# Saccharomyces cerevisiae LAT1 – Dihydrolipoyllysine-residue acetyltransferase component of pyruvate dehydrogenase complex, mitochondrial [P12695]

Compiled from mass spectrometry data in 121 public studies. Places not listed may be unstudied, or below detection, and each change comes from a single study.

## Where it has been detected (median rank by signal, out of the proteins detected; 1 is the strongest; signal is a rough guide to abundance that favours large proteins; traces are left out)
colonies | no. 240 of 2500 (1 study)
cultured cells | no. 280 of 2800 (96 studies, middle half 210 to 360)
meiotic cells | no. 270 of 2600 (1 study)
yeast bread (Triticum aestivum with Saccharomyces cerevisiae) | no. 520 of 1400 (1 study)

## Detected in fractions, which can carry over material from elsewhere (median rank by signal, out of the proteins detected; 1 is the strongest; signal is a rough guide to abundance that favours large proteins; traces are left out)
cultured cells, crude membranes | no. 47 of 3500 (1 study)
cultured cells, mitochondria | no. 58 of 2600 (7 studies, 26 to 380)
cultured cells, monosome fraction F1 | no. 66 of 1000 (1 study)
cultured cells, 3,000 g pellet | no. 140 of 3900 (1 study)
cultured cells, 1,000 g pellet | no. 160 of 3900 (1 study)
cultured cells, vacuolar membrane | no. 190 of 2600 (1 study)
cultured cells, insoluble fraction | no. 210 of 3000 (2 studies, 170 to 250)
cultured cells, nucleus | no. 230 of 3400 (2 studies, 170 to 290)
cultured cells, carbonate-washed membranes | no. 230 of 2900 (1 study)
cultured cells, ribosomes | no. 190 of 1900 (1 study)
cultured cells, polysome fraction F2 (disomes) | no. 140 of 920 (1 study)
cultured cells, vacuoles | no. 260 of 2000 (2 studies, 67 to 450)
cultured cells, 6,000 g pellet | no. 380 of 4000 (1 study)
cultured cells, soluble fraction | no. 340 of 2200 (4 studies, 270 to 500)
cultured cells, polysome fraction F3 | no. 230 of 840 (1 study)
cultured cells, ER membranes, Rtn1 immunoisolation | no. 560 of 2300 (1 study)
cultured cells, ER membranes, Elo3 immunoisolation | no. 590 of 2100 (1 study)
cultured cells, chromatin | no. 1400 of 4600 (1 study)

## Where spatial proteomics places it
mitochondrion | yeast cells

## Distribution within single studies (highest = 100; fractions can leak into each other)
fractions of cultured cells: crude membranes 100, carbonate-washed membranes 43, whole 39, ER membranes, Rtn1 immunoisolation 28
fractions of cultured cells: 100 kDa filter retentate 100, 50 kDa filter retentate 51, 30 kDa filter retentate 41
fractions of cultured cells: 3,000 g pellet 100, 1,000 g pellet 81, 6,000 g pellet 25, 12,000 g pellet 1, down to 78,000 g pellet 1

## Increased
42 °C for 30 min vs 25 °C — soluble fraction of Saccharomyces cerevisiae cultures — 1.8x (n=6)
nitrogen limitation (C/N 50) vs carbon limitation — Saccharomyces cerevisiae chemostat cultures at dilution rate 0.2 per hour — 1.3x (n=2)
41°C for 4 h vs 25°C, in wild-type — Saccharomyces cerevisiae BY4741 cells grown in YPD — 1.5x (n=3)
ethanol vs glucose as carbon source, wild type — Saccharomyces cerevisiae cells — 1.7x (n=4)

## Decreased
12 °C vs 30 °C — Saccharomyces cerevisiae bioethanol strain Ethanol Red grown in anaerobic glucose-limited chemostats — 4.7x (n=3)
ups1Δ vs wild type — Saccharomyces cerevisiae cells grown in synthetic complete glucose medium — 2.5x (n=4)
42 °C for 60 min vs 25 °C, Hsf1-depleted Msn2/4-deleted cells — Saccharomyces cerevisiae cells — 1.8x (n=3)
Hsf1 depletion with Msn2/Msn4 deletion vs wild type, at 37 °C for 60 min — Saccharomyces cerevisiae cells — 1.9x (n=3)
Hsf1 depletion with Msn2/Msn4 deletion vs control strain, at 37 °C for 30 min — Saccharomyces cerevisiae anchor-away strain cells — 1.6x (n=3)
0.45 mM H2O2 (15 min) vs untreated, monosome fraction — sucrose gradient fractions of formaldehyde-crosslinked cytoplasmic extracts from Saccharomyces cerevisiae BY4741 cells — 1.9x (n=4)
10 mM 3-AT (15 min) vs untreated, monosome fraction — sucrose gradient fractions of formaldehyde-crosslinked cytoplasmic extracts from Saccharomyces cerevisiae BY4741 cells — 3.1x (n=4)

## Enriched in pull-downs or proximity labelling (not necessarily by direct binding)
Pwp2-GFP pull-down vs GFP alone, both with empty vector — GFP-Trap pull-downs from baker's yeast cells — 3.3x (n=4)
Pwp2-GFP pull-down vs GFP alone, both with b2-DHFR clogger induced — GFP-Trap pull-downs from baker's yeast cells — 7.4x (n=4)
Phb2-FLAG pull-down vs untagged wild-type control, LDS elution — anti-FLAG pull-downs from lysed mitochondria of Saccharomyces cerevisiae — 2.5x (n=3)
Aim11-HA pull-down vs empty vector — anti-HA immunoprecipitates from isolated mitochondria of Saccharomyces cerevisiae — quantified only in Aim11-HA (n=2)

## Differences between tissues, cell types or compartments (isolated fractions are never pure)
Elo3-isolated ER membranes vs whole cell lysate — Saccharomyces cerevisiae cells expressing Elo3 bait grown in SCD complete medium — 1.5x lower (n=3)
Rtn1-isolated ER membranes vs whole cell lysate — Saccharomyces cerevisiae cells expressing Rtn1 bait grown in SCD complete medium — 1.4x lower (n=3)

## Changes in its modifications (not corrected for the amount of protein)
S127 phosphorylation (P12695): nitrogen starvation vs exponential growth, wild type — Saccharomyces cerevisiae wild-type cells grown in synthetic dextrose complete medium — 4.2x higher (n=6)
S165 phosphorylation (P12695): nitrogen starvation vs exponential growth, wild type — Saccharomyces cerevisiae wild-type cells grown in synthetic dextrose complete medium — 2.2x lower (n=6)
S177 phosphorylation (P12695): nitrogen starvation vs exponential growth, wild type — Saccharomyces cerevisiae wild-type cells grown in synthetic dextrose complete medium — 2.6x lower (n=6)